# Staphylococcus aureus SMEK domain-containing protein (SAUSA300_1750) [A0A0H2XK90]

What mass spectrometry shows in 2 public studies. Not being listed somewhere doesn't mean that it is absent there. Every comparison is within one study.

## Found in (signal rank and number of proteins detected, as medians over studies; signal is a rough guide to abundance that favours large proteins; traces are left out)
  cultured cells [#1300 of 1900 (1 study)]

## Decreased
  6 µM L15 (5 h) vs DMSO — Staphylococcus aureus USA300 Lac (JE2) cells — 2× (n=4)
  16 h vs 3 h of growth — cells of Staphylococcus aureus USA300 LAC grown in TSB — 1.9× (n=4)